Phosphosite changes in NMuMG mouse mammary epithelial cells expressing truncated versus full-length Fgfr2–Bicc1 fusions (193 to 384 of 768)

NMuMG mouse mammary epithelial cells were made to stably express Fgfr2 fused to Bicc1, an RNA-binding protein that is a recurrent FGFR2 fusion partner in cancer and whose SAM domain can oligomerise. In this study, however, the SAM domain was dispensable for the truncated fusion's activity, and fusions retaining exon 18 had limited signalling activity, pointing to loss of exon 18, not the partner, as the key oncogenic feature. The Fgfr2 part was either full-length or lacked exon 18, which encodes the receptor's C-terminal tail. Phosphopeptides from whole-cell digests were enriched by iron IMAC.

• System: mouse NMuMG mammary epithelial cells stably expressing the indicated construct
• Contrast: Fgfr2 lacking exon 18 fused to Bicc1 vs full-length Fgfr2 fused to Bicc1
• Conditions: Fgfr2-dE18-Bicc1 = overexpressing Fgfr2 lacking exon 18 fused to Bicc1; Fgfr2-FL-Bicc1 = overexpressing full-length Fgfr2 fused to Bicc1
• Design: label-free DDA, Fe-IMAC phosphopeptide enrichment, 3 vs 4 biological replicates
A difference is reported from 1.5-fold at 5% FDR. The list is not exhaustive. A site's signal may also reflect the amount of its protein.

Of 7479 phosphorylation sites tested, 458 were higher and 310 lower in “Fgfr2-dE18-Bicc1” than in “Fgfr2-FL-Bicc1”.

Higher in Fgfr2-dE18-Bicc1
• Ppp1r12a S507, Protein phosphatase 1 regulatory subunit 12A [Q9DBR7]; 2.3x, 3/3 agree
• Sytl5 S211, Synaptotagmin-like protein 5 [Q80T23]; 2.3x, 3/3 agree
• Arhgap35 S1150, Rho GTPase-activating protein 35 [Q91YM2]; 2.3x, 3/3 agree
• Hdac6 S909, Protein deacetylase HDAC6 [Q9Z2V5]; 2.3x, 3/3 agree
• Rundc3a S366, RUN domain-containing protein 3A [O08576]; 2.3x, 3/3 agree
• Phf6 S138, PHD finger protein 6 [Q9D4J7]; 2.3x, 3/3 agree
• Nes S1565, Nestin [Q6P5H2]; 2.3x, 3/3 agree
• Bace1 S498, Beta-secretase 1 [P56818]; 2.3x, 3/3 agree
• Anxa2 Y188, Annexin A2 [P07356]; 2.3x, 3/3 agree
• Zfp36l1 S92, mRNA decay activator protein ZFP36L1 [P23950]; 2.2x, 3/3 agree
• Hdac6 S59, Protein deacetylase HDAC6 [Q9Z2V5]; 2.2x, 2/2 agree
• Bicc1 Y850, Protein bicaudal C homolog 1 [Q99MQ1]; 2.2x, 3/3 agree
• Sh3pxd2a S721, SH3 and PX domain-containing protein 2A [O89032]; 2.2x, 3/3 agree
• Sh3d19 S207, SH3 domain-containing protein 19 [Q91X43]; 2.2x, 3/3 agree
• Slc38a2 Y41, Sodium-coupled neutral amino acid symporter 2 [Q8CFE6]; 2.2x, 3/3 agree
• Pfkfb2 S486, 6-phosphofructo-2-kinase/fructose-2,6-bisphosphatase 2 [P70265]; 2.2x, 3/3 agree
• Bicc1 S805, Protein bicaudal C homolog 1 [Q99MQ1]; 2.2x, 3/3 agree
• Spp1 S228, Osteopontin [P10923]; 2.2x, 3/3 agree
• Slc9a1 S707, Sodium/hydrogen exchanger 1 [Q61165]; 2.2x, 3/3 agree
• Bnip3 S88, BCL2/adenovirus E1B 19 kDa protein-interacting protein 3 [O55003]; 2.2x, 2/2 agree
• Znrf2 S18, E3 ubiquitin-protein ligase ZNRF2 [Q71FD5]; 2.2x, 3/3 agree
• Sytl5 S358, Synaptotagmin-like protein 5 [Q80T23]; 2.2x, 3/3 agree
• Eef1g T46, Elongation factor 1-gamma [Q9D8N0]; 2.2x, 3/3 agree
• Znrf2 S141, E3 ubiquitin-protein ligase ZNRF2 [Q71FD5]; 2.2x, 3/3 agree
• Pgk1 Y196, Phosphoglycerate kinase 1 [P09411]; 2.2x, 3/3 agree
• Nes S1021, Nestin [Q6P5H2]; 2.1x, 3/3 agree
• Pi4k2a S462, Phosphatidylinositol 4-kinase type 2-alpha [Q2TBE6]; 2.1x, 3/3 agree
• Krt19 T399, Keratin, type I cytoskeletal 19 [P19001]; 2.1x, 3/3 agree
• Vim Y117, Vimentin [P20152]; 2.1x, 3/3 agree
• Sh3pxd2a S1047, SH3 and PX domain-containing protein 2A [O89032]; 2.1x, 3/3 agree
• Spp1 S27, Osteopontin [P10923]; 2.1x, 3/3 agree
• Atp5pd Y150, ATP synthase peripheral stalk subunit d, mitochondrial [Q9DCX2]; 2.1x, 3/3 agree
• Errfi1 Y393, ERBB receptor feedback inhibitor 1 [Q99JZ7]; 2.1x, 3/3 agree
• Eif4b S230, Eukaryotic translation initiation factor 4B [Q8BGD9]; 2.1x, 3/3 agree
• Zbp1 S384, Z-DNA-binding protein 1 [Q9QY24]; 2.1x, 3/3 agree
• Hdac6 S21, Protein deacetylase HDAC6 [Q9Z2V5]; 2.1x, 3/3 agree
• Dab2ip S995, Disabled homolog 2-interacting protein [Q3UHC7]; 2.1x, 3/3 agree
• Fam110a S119, Protein FAM110A [Q8R184]; 2.1x, 2/2 agree
• Frmd4a S590, FERM domain-containing protein 4A [Q8BIE6]; 2.1x, 3/3 agree
• Svil S50, Supervillin [Q8K4L3]; 2.1x, 3/3 agree
• Cbx5 S93, Chromobox protein homolog 5 [Q61686]; 2.1x, 3/3 agree
• Pak1 S223, Serine/threonine-protein kinase PAK 1 [O88643]; 2.1x, 3/3 agree
• Zzef1 S1535, Zinc finger ZZ-type and EF-hand domain-containing protein 1 [Q5SSH7]; 2.1x, 3/3 agree
• Prrc2c S904, Protein PRRC2C [Q3TLH4]; 2.1x, 3/3 agree
• Prune2 S1876, Protein prune homolog 2 [Q52KR3]; 2.1x, 3/3 agree
• Tmem184b S388, Transmembrane protein 184B [Q8BG09]; 2.1x, 3/3 agree
• Hmga2 S44, High mobility group protein HMGI-C [P52927]; 2.1x, 2/2 agree
• Cd44 T756, CD44 antigen [P15379]; 2.1x, 3/3 agree
• Nes S813 and/or S816, Nestin [Q6P5H2]; 2.1x, 3/3 agree
• Hmga1 S9, High mobility group protein HMG-I/HMG-Y [P17095]; 2.1x, 3/3 agree
• Eif4b S422, Eukaryotic translation initiation factor 4B [Q8BGD9]; 2.1x, 3/3 agree
• Errfi1 T126, ERBB receptor feedback inhibitor 1 [Q99JZ7]; 2.1x, 3/3 agree
• Mdm2 S161, E3 ubiquitin-protein ligase Mdm2 [P23804]; 2.1x, 3/3 agree
• Mettl1 S21, tRNA (guanine-N(7)-)-methyltransferase [Q9Z120]; 2.1x, 3/3 agree
• Spp1 S288, Osteopontin [P10923]; 2.1x, 3/3 agree
• Pkm Y370, Pyruvate kinase PKM [P52480]; 2.1x, 3/3 agree
• Pfkl S775, ATP-dependent 6-phosphofructokinase, liver type [P12382]; 2.1x, 3/3 agree
• Shb S18, SH2 domain-containing adapter protein B [Q6PD21]; 2x, 3/3 agree
• Abl2 S936, Tyrosine-protein kinase ABL2 [Q4JIM5]; 2x, 3/3 agree
• Vasp S317, Vasodilator-stimulated phosphoprotein [P70460]; 2x, 3/3 agree
• Rpp30 S251, Ribonuclease P protein subunit p30 [O88796]; 2x, 3/3 agree
• Peak1 S825, Inactive tyrosine-protein kinase PEAK1 [Q69Z38]; 2x, 3/3 agree
• Hdac6 S43, Protein deacetylase HDAC6 [Q9Z2V5]; 2x, 3/3 agree
• Rtkn S106, Rhotekin [Q8C6B2]; 2x, 3/3 agree
• Shroom4 S1010, Protein Shroom4 [Q1W617]; 2x, 2/2 agree
• Mthfd1 S549, C-1-tetrahydrofolate synthase, cytoplasmic [Q922D8]; 2x, 3/3 agree
• Rab11fip5 S640, Rab11 family-interacting protein 5 [Q8R361]; 2x, 3/3 agree
• Dennd4c S1221, DENN domain-containing protein 4C [A6H8H2]; 2x, 3/3 agree
• Hmga1 S36, High mobility group protein HMG-I/HMG-Y [P17095]; 2x, 3/3 agree
• Bicc1 S838, Protein bicaudal C homolog 1 [Q99MQ1]; 2x, 3/3 agree
• Frmd4a T659, FERM domain-containing protein 4A [Q8BIE6]; 2x, 3/3 agree
• Prune2 S878, Protein prune homolog 2 [Q52KR3]; 2x, 3/3 agree
• Prkca S319, Protein kinase C alpha type [P20444]; 2x, 3/3 agree
• Marcksl1 T148, MARCKS-related protein [P28667]; 2x, 3/3 agree
• Eno1 Y287, Alpha-enolase [P17182]; 2x, 3/3 agree
• Cfl1 Y140, Cofilin-1 [P18760]; 2x, 3/3 agree
• Map1b S1781, Microtubule-associated protein 1B [P14873]; 2x, 3/3 agree
• Cad S1859, Multifunctional protein CAD [B2RQC6]; 2x, 3/3 agree
• Arhgef5 S577, Rho guanine nucleotide exchange factor 5 [E9Q7D5]; 2x, 3/3 agree
• Rab6a S2, Ras-related protein Rab-6A [P35279]; 2x, 3/3 agree
• Shb Y240, SH2 domain-containing adapter protein B [Q6PD21]; 2x, 3/3 agree
• Arhgef7 S236, Rho guanine nucleotide exchange factor 7 [Q9ES28]; 2x, 3/3 agree
• Hmga1 S99, High mobility group protein HMG-I/HMG-Y [P17095]; 2x, 3/3 agree
• Apbb2 S330, Amyloid beta precursor protein binding family B member 2 [Q9DBR4]; 2x, 3/3 agree
• Errfi1 S368, ERBB receptor feedback inhibitor 1 [Q99JZ7]; 2x, 3/3 agree
• Zdhhc5 S593, Palmitoyltransferase ZDHHC5 [Q8VDZ4]; 1.9x, 2/2 agree
• Anxa11 Y480, Annexin A11 [P97384]; 1.9x, 3/3 agree
• Peak1 S504, Inactive tyrosine-protein kinase PEAK1 [Q69Z38]; 1.9x, 3/3 agree
• Ctps1 Y473, CTP synthase 1 [P70698]; 1.9x, 3/3 agree
• Dap S3, Death-associated protein 1 [Q91XC8]; 1.9x, 3/3 agree
• Steap3 S17, Metalloreductase STEAP3 [Q8CI59]; 1.9x, 3/3 agree
• Esyt1 Y997, Extended synaptotagmin-1 [Q3U7R1]; 1.9x, 2/2 agree
• Niban2 S653, Protein Niban 2 [Q8R1F1]; 1.9x, 3/3 agree
• Pxn S126, Paxillin [Q8VI36]; 1.9x, 3/3 agree
• Pxn S130, Paxillin [Q8VI36]; 1.9x, 3/3 agree
• Zfp36l2 S127, mRNA decay activator protein ZFP36L2 [P23949]; 1.9x, 3/3 agree

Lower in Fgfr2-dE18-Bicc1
• Epb41l5 S348, Band 4.1-like protein 5 [Q8BGS1]; 2x, 2/2 agree
• Sptbn1 S2357, Spectrin beta chain, non-erythrocytic 1 [Q62261]; 2x, 3/3 agree
• Scel S67, Sciellin [Q9EQG3]; 2x, 3/3 agree
• Ablim1 S671, Actin-binding LIM protein 1 [Q8K4G5]; 2x, 3/3 agree
• Tgfbr2 S553, TGF-beta receptor type-2 [Q62312]; 2x, 3/3 agree
• Jup S665, Junction plakoglobin [Q02257]; 2x, 3/3 agree
• Cavin1 S21, Caveolae-associated protein 1 [O54724]; 2x, 3/3 agree
• Znf318 S167, Zinc finger protein 318 [Q99PP2]; 2x, 2/2 agree
• Ethe1 S14, Persulfide dioxygenase ETHE1, mitochondrial [Q9DCM0]; 2x, 3/3 agree
• Wasl S426, Actin nucleation-promoting factor WASL [Q91YD9]; 2x, 3/3 agree
• Rnf20 S138, E3 ubiquitin-protein ligase BRE1A [Q5DTM8]; 2x, 2/2 agree
• Stk10 S416, Serine/threonine-protein kinase 10 [O55098]; 2x, 3/3 agree
• Cavin1 S302, Caveolae-associated protein 1 [O54724]; 2x, 2/2 agree
• Wdr48 S335, WD repeat-containing protein 48 [Q8BH57]; 2x, 3/3 agree
• Luzp1 S395, Leucine zipper protein 1 [Q8R4U7]; 2x, 3/3 agree
• Sun2 S55, SUN domain-containing protein 2 [Q8BJS4]; 2x, 2/2 agree
• Phip S1315, PH-interacting protein [Q8VDD9]; 2x, 3/3 agree
• Epb41l2 S38, Band 4.1-like protein 2 [O70318]; 2x, 3/3 agree
• Specc1 S111, Cytospin-B [Q5SXY1]; 2x, 3/3 agree
• Golim4 S328, Golgi integral membrane protein 4 [Q8BXA1]; 2x, 2/2 agree
• Fnbp1l S488, Formin-binding protein 1-like [Q8K012]; 2x, 3/3 agree
• Niban2 S695, Protein Niban 2 [Q8R1F1]; 2x, 2/2 agree
• Sh3bp4 S278, SH3 domain-binding protein 4 [Q921I6]; 2x, 3/3 agree
• H4c1 S48, Histone H4 [P62806]; 1.9x, 3/3 agree
• Llgl2 S1022, LLGL scribble cell polarity complex component 2 [Q3TJ91]; 1.9x, 2/2 agree
• Map3k3 S176, Mitogen-activated protein kinase kinase kinase 3 [Q61084]; 1.9x, 2/2 agree
• Ncoa5 S377, Nuclear receptor coactivator 5 [Q91W39]; 1.9x, 2/2 agree
• Tns3 T410, Tensin-3 [Q5SSZ5]; 1.9x, 3/3 agree
• Rad18 S99, E3 ubiquitin-protein ligase RAD18 [Q9QXK2]; 1.9x, 3/3 agree
• Asf1b S198, Histone chaperone ASF1B [Q9DAP7]; 1.9x, 3/3 agree
• Scel S90, Sciellin [Q9EQG3]; 1.9x, 3/3 agree
• H1-5 S2, Histone H1.5 [P43276]; 1.9x, 3/3 agree
• Parn S573, Poly(A)-specific ribonuclease PARN [Q8VDG3]; 1.9x, 2/2 agree
• Lig3 S244, DNA ligase 3 [P97386]; 1.9x, 3/3 agree
• Ccdc88a S1822, Girdin [Q5SNZ0]; 1.9x, 3/3 agree
• Ajuba S272, LIM domain-containing protein ajuba [Q91XC0]; 1.9x, 3/3 agree
• Sun2 S12, SUN domain-containing protein 2 [Q8BJS4]; 1.9x, 3/3 agree
• Cavin1 S42, Caveolae-associated protein 1 [O54724]; 1.9x, 3/3 agree
• Phldb2 S486, Pleckstrin homology-like domain family B member 2 [Q8K1N2]; 1.9x, 3/3 agree
• Morc2a S854, ATPase MORC2A [Q69ZX6]; 1.9x, 3/3 agree
• Hspb1 S86, Heat shock protein beta-1 [P14602]; 1.9x, 3/3 agree
• Arhgef2 S885, Rho guanine nucleotide exchange factor 2 [Q60875]; 1.9x, 3/3 agree
• Ehd4 S15, EH domain-containing protein 4 [Q9EQP2]; 1.9x, 3/3 agree
• Myo1c S864, Unconventional myosin-Ic [Q9WTI7]; 1.9x, 2/2 agree
• Phip S1281 and/or S1283, PH-interacting protein [Q8VDD9]; 1.8x, 3/3 agree
• Cenpu S186, Centromere protein U [Q8C4M7]; 1.8x, 3/3 agree
• Phldb2 S156, Pleckstrin homology-like domain family B member 2 [Q8K1N2]; 1.8x, 2/2 agree
• Phactr4 S174, Phosphatase and actin regulator 4 [Q501J7]; 1.8x, 3/3 agree
• Bcar3 S378, Breast cancer anti-estrogen resistance protein 3 homolog [Q9QZK2]; 1.8x, 3/3 agree
• Eps8l2 S242, Epidermal growth factor receptor kinase substrate 8-like protein 2 [Q99K30]; 1.8x, 2/2 agree
• Dcaf1 S999, DDB1- and CUL4-associated factor 1 [Q80TR8]; 1.8x, 3/3 agree
• Numa1 T1982, Nuclear mitotic apparatus protein 1 [E9Q7G0]; 1.8x, 3/3 agree
• Phldb2 S383, Pleckstrin homology-like domain family B member 2 [Q8K1N2]; 1.8x, 3/3 agree
• Ncoa7 S214, Nuclear receptor coactivator 7 [Q6DFV7]; 1.8x, 2/2 agree
• Ensa S109, Alpha-endosulfine [P60840]; 1.8x, 2/2 agree
• Dtd1 S197, D-aminoacyl-tRNA deacylase 1 [Q9DD18]; 1.8x, 3/3 agree
• Rpl14 S139, Large ribosomal subunit protein eL14 [Q9CR57]; 1.8x, 3/3 agree
• Fosl2 S120, Fos-related antigen 2 [P47930]; 1.8x, 3/3 agree
• Top2b S1509 and/or S1511, DNA topoisomerase 2-beta [Q64511]; 1.8x, 2/2 agree
• Sipa1l1 S1234, Signal-induced proliferation-associated 1-like protein 1 [Q8C0T5]; 1.8x, 2/2 agree
• Swsap1 S237, ATPase SWSAP1 [Q8VCI7]; 1.8x, 2/2 agree
• Amotl2 S664, Angiomotin-like protein 2 [Q8K371]; 1.8x, 3/3 agree
• Arhgef5 S742, Rho guanine nucleotide exchange factor 5 [E9Q7D5]; 1.8x, 3/3 agree
• Rgl3 S509, Ral guanine nucleotide dissociation stimulator-like 3 [Q3UYI5]; 1.8x, 3/3 agree
• Aldh3a1 S446, Aldehyde dehydrogenase, dimeric NADP-preferring [P47739]; 1.8x, 2/2 agree
• Sh3bp4 S245, SH3 domain-binding protein 4 [Q921I6]; 1.8x, 3/3 agree
• Scel S264, Sciellin [Q9EQG3]; 1.8x, 3/3 agree
• Kif3a T635, Kinesin-like protein KIF3A [P28741]; 1.8x, 3/3 agree
• Lyn Y508, Tyrosine-protein kinase Lyn [P25911]; 1.8x, 3/3 agree
• Rfc1 T109, Replication factor C subunit 1 [P35601]; 1.8x, 3/3 agree
• Ptpn21 S822, Tyrosine-protein phosphatase non-receptor type 21 [Q62136]; 1.8x, 3/3 agree
• Myo1c S408, Unconventional myosin-Ic [Q9WTI7]; 1.8x, 3/3 agree
• Sh3bp4 S295, SH3 domain-binding protein 4 [Q921I6]; 1.8x, 2/2 agree
• Ptk2 Y576, Focal adhesion kinase 1 [P34152]; 1.8x, 3/3 agree
• Ikzf2 S56, Zinc finger protein Helios [P81183]; 1.8x, 2/2 agree
• Dop1b S719, Protein DOP1B [Q3UHQ6]; 1.8x, 3/3 agree
• Ranbp3 S33, Ran-binding protein 3 [Q9CT10]; 1.8x, 3/3 agree
• Phactr4 S148, Phosphatase and actin regulator 4 [Q501J7]; 1.8x, 3/3 agree
• Tjp1 S125, Tight junction protein 1 [P39447]; 1.8x, 3/3 agree
• Pde7a S87, High affinity 3',5'-cyclic-AMP phosphodiesterase 7A [P70453]; 1.8x, 3/3 agree
• C2cd2 S649, C2 domain-containing protein 2 [E9Q3C1]; 1.8x, 3/3 agree
• Scel S343, Sciellin [Q9EQG3]; 1.8x, 3/3 agree
• Snx12 S73, Sorting nexin-12 [O70493]; 1.8x, 3/3 agree
• Cdk16 S119, Cyclin-dependent kinase 16 [Q04735]; 1.8x, 3/3 agree
• Cobll1 S396, Cordon-bleu protein-like 1 [Q3UMF0]; 1.8x, 3/3 agree
• Eif6 S239, Eukaryotic translation initiation factor 6 [O55135]; 1.8x, 2/2 agree
• Nup133 S479, Nuclear pore complex protein Nup133 [Q8R0G9]; 1.8x, 3/3 agree
• Ezh2 S363, Histone-lysine N-methyltransferase EZH2 [Q61188]; 1.7x, 2/2 agree
• Rad51ap1 S19 and/or S23, RAD51-associated protein 1 [Q8C551]; 1.7x, 3/3 agree
• Aimp2 S36, Aminoacyl tRNA synthase complex-interacting multifunctional protein 2 [Q8R010]; 1.7x, 3/3 agree
• Tjp1 S912, Tight junction protein 1 [P39447]; 1.7x, 3/3 agree
• Cobll1 S384, Cordon-bleu protein-like 1 [Q3UMF0]; 1.7x, 3/3 agree
• Cgn S1163 and/or S1164, Cingulin [P59242]; 1.7x, 3/3 agree
• Arhgef5 S720, Rho guanine nucleotide exchange factor 5 [E9Q7D5]; 1.7x, 3/3 agree
• Pex39 S102, Peroxisomal biogenesis factor 39 [Q9D727]; 1.7x, 2/2 agree
• Chordc1 T47, Cysteine and histidine-rich domain-containing protein 1 [Q9D1P4]; 1.7x, 3/3 agree